PE O-14:1_20:4

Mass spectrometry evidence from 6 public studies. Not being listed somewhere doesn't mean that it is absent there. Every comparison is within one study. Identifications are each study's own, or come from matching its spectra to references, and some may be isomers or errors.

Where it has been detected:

• MIA PaCa-2 cells (Homo sapiens) | 1 study
• brown adipose tissue (Mus musculus) | 1 study
• kidney (Mus musculus) | 1 study
• lung airways (Mus musculus) | 1 study
• heart (Mus musculus) | 1 study
• optic tectum (Xenopus laevis) | 1 study

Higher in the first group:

• human HCT 116 colon carcinoma cells | outer layer of 3D spheroid vs 2D monolayer | 6.6-fold (n=4)

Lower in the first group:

• brown adipose tissue of 8-10 week old male C57BL/6J mice | Fads2 knockout vs wild type | 2.1-fold (n=3)